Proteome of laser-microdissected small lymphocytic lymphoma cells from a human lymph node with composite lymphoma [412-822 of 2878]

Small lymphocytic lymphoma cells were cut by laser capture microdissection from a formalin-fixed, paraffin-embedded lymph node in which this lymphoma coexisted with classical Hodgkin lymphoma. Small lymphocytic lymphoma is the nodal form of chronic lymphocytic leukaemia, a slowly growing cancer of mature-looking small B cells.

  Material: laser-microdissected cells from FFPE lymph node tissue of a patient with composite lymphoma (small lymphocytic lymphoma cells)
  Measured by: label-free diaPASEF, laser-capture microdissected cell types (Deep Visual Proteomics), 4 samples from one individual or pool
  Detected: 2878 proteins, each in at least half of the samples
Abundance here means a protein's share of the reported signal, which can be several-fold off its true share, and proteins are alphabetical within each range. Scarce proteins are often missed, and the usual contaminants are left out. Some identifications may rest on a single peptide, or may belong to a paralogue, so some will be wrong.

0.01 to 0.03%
  ACADVL Very long-chain specific acyl-CoA dehydrogenase, mitochondrial
  ACAT1 Acetyl-CoA acetyltransferase, mitochondrial
  ACLY ATP-citrate synthase
  ACSF2 Medium-chain acyl-CoA ligase ACSF2, mitochondrial
  ACTA2/ACTG2 Actin, aortic smooth muscle
  ACTL6A Actin-like protein 6A
  ACTN1 Alpha-actinin-1
  ACTN4/ACTN1 Alpha-actinin-4
  ACTR2 Actin-related protein 2
  ADAR Double-stranded RNA-specific adenosine deaminase
  ADK Adenosine kinase
  ADPRS ADP-ribosylhydrolase ARH3
  ADRM1 Proteasomal ubiquitin receptor ADRM1
  AKR1A1 Aldo-keto reductase family 1 member A1
  AKR1B1 Aldo-keto reductase family 1 member B1
  AKR7A2 Aflatoxin B1 aldehyde reductase member 2
  ALDH5A1 Succinate-semialdehyde dehydrogenase, mitochondrial
  ALYREF THO complex subunit 4
  ANP32B Acidic leucine-rich nuclear phosphoprotein 32 family member B
  ANP32E Acidic leucine-rich nuclear phosphoprotein 32 family member E
  ANXA1 Annexin A1
  ANXA11 Annexin A11
  ANXA4 Annexin A4
  ANXA7 Annexin A7
  APOA2 Apolipoprotein A-II
  AQR RNA helicase aquarius
  ARF3/ARF1 ADP-ribosylation factor 3
  ARGLU1 Arginine and glutamate-rich protein 1
  ARPC1B Actin-related protein 2/3 complex subunit 1B
  ARPC2 Actin-related protein 2/3 complex subunit 2
  ATM Serine-protein kinase ATM
  ATP5F1C ATP synthase F(1) complex subunit gamma, mitochondrial
  ATP5F1D ATP synthase F(1) complex subunit delta, mitochondrial
  ATP5ME ATP synthase F(0) complex subunit e, mitochondrial
  ATP5PD ATP synthase peripheral stalk subunit d, mitochondrial
  BACC1 BPTF-associated chromatin complex component 1
  BANF1 Barrier-to-autointegration factor
  BASP1 Brain acid soluble protein 1
  BCAS2 Pre-mRNA-splicing factor SPF27
  BCLAF1 Bcl-2-associated transcription factor 1
  BLVRA Biliverdin reductase A
  BTK Tyrosine-protein kinase BTK
  C1QA Complement C1q subcomponent subunit A
  CALD1 Caldesmon
  CALR Calreticulin
  CANX Calnexin
  CAPNS1 Calpain small subunit 1
  CAPZA1 F-actin-capping protein subunit alpha-1
  CAST Calpastatin
  CBR3/CBR1 Carbonyl reductase [NADPH] 3
  CCDC12 Coiled-coil domain-containing protein 12
  CCT5 T-complex protein 1 subunit epsilon
  CD74 HLA class II histocompatibility antigen gamma chain
  CDC42 Cell division control protein 42 homolog
  CDC5L Cell division cycle 5-like protein
  CDK14/CDK4/CDK2/… Cyclin-dependent kinase 14
  CGGBP1 CGG triplet repeat-binding protein 1
  CHCHD3 MICOS complex subunit MIC19
  CHD4 Chromodomain-helicase-DNA-binding protein 4
  CHTOP Chromatin target of PRMT1 protein
  CKAP4 Cytoskeleton-associated protein 4
  CLPP ATP-dependent Clp protease proteolytic subunit, mitochondrial
  CLTC Clathrin heavy chain 1
  CLU Clusterin
  COPA Coatomer subunit alpha
  COPB2 Coatomer subunit beta'
  CORO1B Coronin-1B
  CORO1C Coronin-1C
  CORO7 Coronin-7
  COX5A Cytochrome c oxidase subunit 5A, mitochondrial
  CPT1A Carnitine O-palmitoyltransferase 1, liver isoform
  CRYZ Quinone oxidoreductase
  CSTB Cystatin-B
  CSTF2 Cleavage stimulation factor subunit 2
  CTBP1 C-terminal-binding protein 1
  CTSD Cathepsin D
  CUTA Protein CutA
  CYRIA/CYRIB CYFIP-related Rac1 interactor A
  CYRIB CYFIP-related Rac1 interactor B
  DDI2 Protein DDI1 homolog 2
  DDRGK1 DDRGK domain-containing protein 1
  DDX1 ATP-dependent RNA helicase DDX1
  DDX21 Nucleolar RNA helicase 2
  DDX3X ATP-dependent RNA helicase DDX3X
  DDX42 ATP-dependent RNA helicase DDX42
  DDX46 Probable ATP-dependent RNA helicase DDX46
  DECR1 2,4-dienoyl-CoA reductase [(3E)-enoyl-CoA-producing], mitochondrial
  DEK Protein DEK
  DKC1 H/ACA ribonucleoprotein complex subunit DKC1
  DLAT Dihydrolipoyllysine-residue acetyltransferase component of pyruvate dehydrogenase complex, mitochondrial
  DNAJC9 DnaJ homolog subfamily C member 9
  DNPH1 5-hydroxymethyl-dUMP N-hydrolase
  DPYSL2 Dihydropyrimidinase-related protein 2
  DYNC1H1 Cytoplasmic dynein 1 heavy chain 1
  ECHDC1 Ethylmalonyl-CoA decarboxylase
  ECHS1 Enoyl-CoA hydratase, mitochondrial
  ECI1 Enoyl-CoA delta isomerase 1, mitochondrial
  EEF1B2 Elongation factor 1-beta
  EEF1G Elongation factor 1-gamma
  EFHD2 EF-hand domain-containing protein D2
  EFTUD2 116 kDa U5 small nuclear ribonucleoprotein component
  EIF1AY/EIF1AX Eukaryotic translation initiation factor 1A, Y-chromosomal
  EIF3A Eukaryotic translation initiation factor 3 subunit A
  EIF4A2 Eukaryotic initiation factor 4A-II
  EIF5A Eukaryotic translation initiation factor 5A-1
  EIF6 Eukaryotic translation initiation factor 6
  ELMO1 Engulfment and cell motility protein 1
  EMD Emerin
  EMILIN1 EMILIN-1
  ERC1 ELKS/Rab6-interacting/CAST family member 1
  ESD S-formylglutathione hydrolase
  ESYT1 Extended synaptotagmin-1
  ETFA Electron transfer flavoprotein subunit alpha, mitochondrial
  EXOSC7 Exosome complex component RRP42
  FAM98B Protein FAM98B
  FARSA Phenylalanine--tRNA ligase alpha subunit
  FBLL1 RNA 2'-O-methyltransferase FBLL1
  FBN1 Fibrillin-1
  FDPS Farnesyl pyrophosphate synthase
  FEN1 Flap endonuclease 1
  FERMT3 Fermitin family homolog 3
  FH Fumarate hydratase, mitochondrial
  FN1 Fibronectin
  FTH1 Ferritin heavy chain
  GALM Galactose mutarotase
  GATAD2B Transcriptional repressor p66-beta
  GATD3 Glutamine amidotransferase-like class 1 domain-containing protein 3, mitochondrial
  GBP2 Guanylate-binding protein 2
  GDI2 Rab GDP dissociation inhibitor beta
  GET3 ATPase GET3
  GFUS GDP-L-fucose synthase
  GLO1 Lactoylglutathione lyase
  GLOD4 Glyoxalase domain-containing protein 4
  GLUD1 Glutamate dehydrogenase 1, mitochondrial
  GOT2 Aspartate aminotransferase, mitochondrial
  GPX1 Glutathione peroxidase 1
  GRIPAP1 GRIP1-associated protein 1
  GSTK1 Glutathione S-transferase kappa 1
  GSTP1 Glutathione S-transferase P
  GTF2I General transcription factor II-I
  HADH Hydroxyacyl-coenzyme A dehydrogenase, mitochondrial
  HADHA Trifunctional enzyme subunit alpha, mitochondrial
  HAUS3 HAUS augmin-like complex subunit 3
  HCFC1 Host cell factor 1
  HINT2 Adenosine 5'-monophosphoramidase HINT2
  HLA-A HLA class I histocompatibility antigen, A alpha chain
  HLA-B HLA class I histocompatibility antigen, B alpha chain
  HLA-DRA HLA class II histocompatibility antigen, DR alpha chain
  HLA-DRB1 HLA class II histocompatibility antigen, DRB1 beta chain
  HMGA1 High mobility group protein HMG-I/HMG-Y
  HNRNPAB Heterogeneous nuclear ribonucleoprotein A/B
  HNRNPH2 Heterogeneous nuclear ribonucleoprotein H2
  HP Haptoglobin
  HSPA4 Heat shock 70 kDa protein 4
  HSPG2 Basement membrane-specific heparan sulfate proteoglycan core protein
  ICAM3 Intercellular adhesion molecule 3
  IDH1/IDH2 Isocitrate dehydrogenase [NADP] cytoplasmic
  IDH3A Isocitrate dehydrogenase [NAD] subunit alpha, mitochondrial
  IDH3B Isocitrate dehydrogenase [NAD] subunit beta, mitochondrial
  IFI16 Gamma-interferon-inducible protein 16
  IGHA1 Immunoglobulin heavy constant alpha 1
  IGHM Immunoglobulin heavy constant mu
  IGKC Immunoglobulin kappa constant
  IGKV3-20 Immunoglobulin kappa variable 3-20
  IGLC2/IGLC3 Immunoglobulin lambda constant 2
  IK Protein Red
  ILKAP Integrin-linked kinase-associated serine/threonine phosphatase 2C
  IMMT MICOS complex subunit MIC60
  IMPDH2 Inosine-5'-monophosphate dehydrogenase 2
  INPP5D Phosphatidylinositol 3,4,5-trisphosphate 5-phosphatase 1
  KARS1 Lysine--tRNA ligase
  LENG1 Leukocyte receptor cluster member 1
  LGALS1 Galectin-1
  LONP1 Lon protease homolog, mitochondrial
  LRRC47 Leucine-rich repeat-containing protein 47
  LSM3 U6 snRNA-associated Sm-like protein LSm3
  LSM8 U6 snRNA-associated Sm-like protein LSm8
  LUC7L2 Putative RNA-binding protein Luc7-like 2
  LYPLA1 Acyl-protein thioesterase 1
  LYPLA2 Acyl-protein thioesterase 2
  MAGOHB Protein mago nashi homolog 2
  MAP1A Microtubule-associated protein 1A
  MAPRE1 Microtubule-associated protein RP/EB family member 1
  MARCKSL1 MARCKS-related protein
  MAT2A S-adenosylmethionine synthase isoform type-2
  MBNL1 Muscleblind-like protein 1
  MCM3 DNA replication licensing factor MCM3
  MCM7 DNA replication licensing factor MCM7
  MECP2 Methyl-CpG-binding protein 2
  MEPCE 7SK snRNA methylphosphate capping enzyme
  MOGS Mannosyl-oligosaccharide glucosidase
  MT-CO2 Cytochrome c oxidase subunit 2
  MTA2 Metastasis-associated protein MTA2
  MTAP S-methyl-5'-thioadenosine phosphorylase
  MTCH2 Mitochondrial carrier homolog 2
  MTDH Protein LYRIC
  MTPN Myotrophin
  MVP Major vault protein
  MYBBP1A Myb-binding protein 1A
  MYO1G Unconventional myosin-Ig
  NAP1L1/NAP1L4 Nucleosome assembly protein 1-like 1
  NCBP2 Nuclear cap-binding protein subunit 2
  NCF1B/NCF1C/NCF1 Putative neutrophil cytosol factor 1B
  NCOA5 Nuclear receptor coactivator 5
  NDUFA10 NADH dehydrogenase [ubiquinone] 1 alpha subcomplex subunit 10, mitochondrial
  NDUFV1 NADH dehydrogenase [ubiquinone] flavoprotein 1, mitochondrial
  NFKB1 Nuclear factor NF-kappa-B p105 subunit
  NHERF1 Na(+)/H(+) exchange regulatory cofactor NHE-RF1
  NIPSNAP2 Protein NipSnap homolog 2
  NME2 Nucleoside diphosphate kinase B
  NOLC1 Nucleolar and coiled-body phosphoprotein 1
  NOP2 28S rRNA (cytosine(4447)-C(5))-methyltransferase
  NPEPPS Puromycin-sensitive aminopeptidase
  NSUN2 RNA cytosine C(5)-methyltransferase NSUN2
  NUP93 Nuclear pore complex protein Nup93
  OAS3 2'-5'-oligoadenylate synthase 3
  OGDH 2-oxoglutarate dehydrogenase complex component E1
  OGFR Opioid growth factor receptor
  OPA1 Dynamin-like GTPase OPA1, mitochondrial
  OSGEP tRNA N6-adenosine threonylcarbamoyltransferase
  OTUB1 Ubiquitin thioesterase OTUB1
  P4HB Protein disulfide-isomerase
  PABPC1 Polyadenylate-binding protein 1
  PAFAH1B3 Platelet-activating factor acetylhydrolase IB subunit alpha1
  PCBP2 Poly(rC)-binding protein 2
  PCNA Proliferating cell nuclear antigen
  PCNP PEST proteolytic signal-containing nuclear protein
  PDCD6IP Programmed cell death 6-interacting protein
  PDHA1 Pyruvate dehydrogenase E1 component subunit alpha, somatic form, mitochondrial
  PEF1 Peflin
  PFAS Phosphoribosylformylglycinamidine synthase
  PGD 6-phosphogluconate dehydrogenase, decarboxylating
  PLPBP Pyridoxal phosphate homeostasis protein
  PNN Pinin
  PNPT1 Polyribonucleotide nucleotidyltransferase 1, mitochondrial
  POLR2A DNA-directed RNA polymerase II subunit RPB1
  PPCS Phosphopantothenate--cysteine ligase
  PPP1CA Serine/threonine-protein phosphatase PP1-alpha catalytic subunit
  PPP1R12A Protein phosphatase 1 regulatory subunit 12A
  PRDX3 Thioredoxin-dependent peroxide reductase, mitochondrial
  PRDX5 Peroxiredoxin-5, mitochondrial
  PRDX6 Peroxiredoxin-6
  PRKAR1A cAMP-dependent protein kinase type I-alpha regulatory subunit
  PRKAR2A cAMP-dependent protein kinase type II-alpha regulatory subunit
  PRPF6 Pre-mRNA-processing factor 6
  PSIP1 PC4 and SFRS1-interacting protein
  PSMA2 Proteasome subunit alpha type-2
  PSMA3 Proteasome subunit alpha type-3
  PSMA7 Proteasome subunit alpha type-7
  PSMB2 Proteasome subunit beta type-2
  PSMB4 Proteasome subunit beta type-4
  PSMB9 Proteasome subunit beta type-9
  PSMC1 26S proteasome regulatory subunit 4
  PSMC3 26S proteasome regulatory subunit 6A
  PSMC6 26S proteasome regulatory subunit 10B
  PSMD2 26S proteasome non-ATPase regulatory subunit 2
  PSMD5 26S proteasome non-ATPase regulatory subunit 5
  PSPC1 Paraspeckle component 1
  PTPN1 Tyrosine-protein phosphatase non-receptor type 1
  PUF60 Poly(U)-binding-splicing factor PUF60
  QDPR Dihydropteridine reductase
  RAB13/RAB8A/RAB10/… Ras-related protein Rab-13
  RAD23B UV excision repair protein RAD23 homolog B
  RAD50 DNA repair protein RAD50
  RALY RNA-binding protein Raly
  RALYL RNA-binding Raly-like protein
  RANBP1 Ran-specific GTPase-activating protein
  RAP1B/RAP1A Ras-related protein Rap-1b
  RAVER1 Ribonucleoprotein PTB-binding 1
  RBBP4 Histone-binding protein RBBP4
  RBL2 Retinoblastoma-like protein 2
  RBM12 RNA-binding protein 12
  RBM3 RNA-binding protein 3
  RBM4B/RBM4 RNA-binding protein 4B
  RBM8A RNA-binding protein 8A
  RCC2 Protein RCC2
  RECQL ATP-dependent DNA helicase Q1
  RETREG3 Reticulophagy regulator 3
  RHOA Transforming protein RhoA
  RNPEP Aminopeptidase B
  RPA1 Replication protein A 70 kDa DNA-binding subunit
  RPA2 Replication protein A 32 kDa subunit
  RPA3 Replication protein A 14 kDa subunit
  RPL11 Large ribosomal subunit protein uL5
  RPL19 Large ribosomal subunit protein eL19
  RPL24 Large ribosomal subunit protein eL24
  RPL26 Large ribosomal subunit protein uL24
  RPL28 Large ribosomal subunit protein eL28
  RPL3 Large ribosomal subunit protein uL3
  RPL31 Large ribosomal subunit protein eL31
  RPL36 Large ribosomal subunit protein eL36
  RPL4 Large ribosomal subunit protein uL4
  RPL5 Large ribosomal subunit protein uL18
  RPL9 Large ribosomal subunit protein uL6
  RPN1 Dolichyl-diphosphooligosaccharide--protein glycosyltransferase subunit 1
  RPRD1B Regulation of nuclear pre-mRNA domain-containing protein 1B
  RPS16 Small ribosomal subunit protein uS9
  RPS17 Small ribosomal subunit protein eS17
  RPS18 Small ribosomal subunit protein uS13
  RPS20 Small ribosomal subunit protein uS10
  RPS21 Small ribosomal subunit protein eS21
  RPS23 Small ribosomal subunit protein uS12
  RPS25 Small ribosomal subunit protein eS25
  RPS26/RPS26P11 Small ribosomal subunit protein eS26
  RPS3A Small ribosomal subunit protein eS1
  RPS4X Small ribosomal subunit protein eS4, X isoform
  RPS5 Small ribosomal subunit protein uS7
  RPS6 Small ribosomal subunit protein eS6
  RPS7 Small ribosomal subunit protein eS7
  RSL1D1 Ribosomal L1 domain-containing protein 1
  RTN4 Reticulon-4
  RTRAF RNA transcription, translation and transport factor protein
  RUVBL1 RuvB-like 1
  S100A9 Protein S100-A9
  SAFB Scaffold attachment factor B1
  SAG S-arrestin
  SCAF4 SR-related and CTD-associated factor 4
  SCRN1 Secernin-1
  SEC22B Vesicle-trafficking protein SEC22b
  SEPHS1 Selenide, water dikinase 1
  SEPTIN1 Septin-1
  SEPTIN2 Septin-2
  SEPTIN6 Septin-6
  SEPTIN9 Septin-9
  SERBP1 SERPINE1 mRNA-binding protein 1
  SERPINB9 Serpin B9
  SF1 Splicing factor 1
  SF3A1 Splicing factor 3A subunit 1
  SF3A3 Splicing factor 3A subunit 3
  SKIL Ski-like protein
  SKP1 S-phase kinase-associated protein 1
  SLC25A3 Solute carrier family 25 member 3
  SLTM SAFB-like transcription modulator
  SMARCA2/SMARCA4 SWI/SNF-related matrix-associated actin-dependent regulator of chromatin subfamily A member 2
  SMARCA5 SWI/SNF-related matrix-associated actin-dependent regulator of chromatin subfamily A member 5
  SMARCC2 SWI/SNF complex subunit SMARCC2
  SMARCE1 SWI/SNF-related matrix-associated actin-dependent regulator of chromatin subfamily E member 1
  SMC1A Structural maintenance of chromosomes protein 1A
  SMU1 WD40 repeat-containing protein SMU1
  SNRNP200 U5 small nuclear ribonucleoprotein 200 kDa helicase
  SNRPA U1 small nuclear ribonucleoprotein A
  SNRPA1 U2 small nuclear ribonucleoprotein A'
  SNRPB Small nuclear ribonucleoprotein-associated proteins B and B'
  SNRPB2 U2 small nuclear ribonucleoprotein B''
  SNRPD1 Small nuclear ribonucleoprotein Sm D1
  SNRPD2 Small nuclear ribonucleoprotein Sm D2
  SNRPE Small nuclear ribonucleoprotein E
  SNU13 NHP2-like protein 1
  SNW1 SNW domain-containing protein 1
  SNX18 Sorting nexin-18
  SNX2 Sorting nexin-2
  SNX3 Sorting nexin-3
  SNX5 Sorting nexin-5
  SOD2 Superoxide dismutase [Mn], mitochondrial
  SON Protein SON
  SORD Sorbitol dehydrogenase
  SP100 Nuclear autoantigen Sp-100
  SPTAN1 Spectrin alpha chain, non-erythrocytic 1
  SPTBN1 Spectrin beta chain, non-erythrocytic 1
  SRP14 Signal recognition particle 14 kDa protein
  SRP9 Signal recognition particle 9 kDa protein
  SRRT Serrate RNA effector molecule homolog
  SRSF1 Serine/arginine-rich splicing factor 1
  SRSF11 Serine/arginine-rich splicing factor 11
  SRSF6 Serine/arginine-rich splicing factor 6
  SSB Lupus La protein
  SSR1 Translocon-associated protein subunit alpha
  SSRP1 FACT complex subunit SSRP1
  STK4 Serine/threonine-protein kinase 4
  STMN1 Stathmin
  SUCLG2 Succinate--CoA ligase [GDP-forming] subunit beta, mitochondrial
  SUMO3/SUMO2/SUMO4 Small ubiquitin-related modifier 3
  SUPT16H FACT complex subunit SPT16
  SWAP70 Switch-associated protein 70
  SYK Tyrosine-protein kinase SYK
  SYNGR2 Synaptogyrin-2
  TBCA Tubulin-specific chaperone A
  TCL1A T-cell leukemia/lymphoma protein 1A
  TCOF1 Treacle protein
  TF Serotransferrin
  TIA1/TIAL1 Cytotoxic granule associated RNA binding protein TIA1
  TMX4 Thioredoxin-related transmembrane protein 4
  TNPO1 Transportin-1
  TNPO2/TNPO1 Transportin-2
  TOLLIP Toll-interacting protein
  TP53RK EKC/KEOPS complex subunit TP53RK
  TRAPPC3 Trafficking protein particle complex subunit 3
  TTR Transthyretin
  TUBB2A/TUBB2B Tubulin beta-2A chain
  TXNDC17 Thioredoxin domain-containing protein 17
  TXNL1 Thioredoxin-like protein 1
  UBA2 SUMO-activating enzyme subunit 2
  UBE2M NEDD8-conjugating enzyme Ubc12
  UBQLN4/UBQLN1 Ubiquilin-4
  UFL1 E3 UFM1-protein ligase 1
  UGGT2 UDP-glucose:glycoprotein glucosyltransferase 2
  UGP2 UTP--glucose-1-phosphate uridylyltransferase
  UQCRC2 Cytochrome b-c1 complex subunit 2, mitochondrial
  USP5 Ubiquitin carboxyl-terminal hydrolase 5
  USP7 Ubiquitin carboxyl-terminal hydrolase 7
  VAMP8 Vesicle-associated membrane protein 8
  VAPA Vesicle-associated membrane protein-associated protein A
  VARS1 Valine--tRNA ligase
  VASP Vasodilator-stimulated phosphoprotein
  VCL Vinculin
  VTA1 Vacuolar protein sorting-associated protein VTA1 homolog
  WARS1 Tryptophan--tRNA ligase, cytoplasmic
  WIPF1 WAS/WASL-interacting protein family member 1
  YWHAE 14-3-3 protein epsilon
  ZC3HAV1 Zinc finger CCCH-type antiviral protein 1
  ZCCHC8 Zinc finger CCHC domain-containing protein 8